# Rnf185 (E3 ubiquitin-protein ligase RNF185) in Rattus norvegicus

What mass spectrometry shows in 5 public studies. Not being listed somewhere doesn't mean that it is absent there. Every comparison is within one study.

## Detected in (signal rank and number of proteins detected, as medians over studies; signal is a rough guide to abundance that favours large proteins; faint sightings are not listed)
• NR8383 cells | #2200 of 6000 (1 study)
• liver | #2500 of 5900 (2 studies, 1700 to 3300)
• kidney tubules | #2900 of 5900 (1 study)
• glomerulus | #3100 of 6200 (1 study)
• INS-1E cells | #7000 of 10000 (1 study)

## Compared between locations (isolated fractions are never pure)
• membrane fraction vs total lysate [Rattus norvegicus INS-1E cells]: 2.1-fold higher (n=3)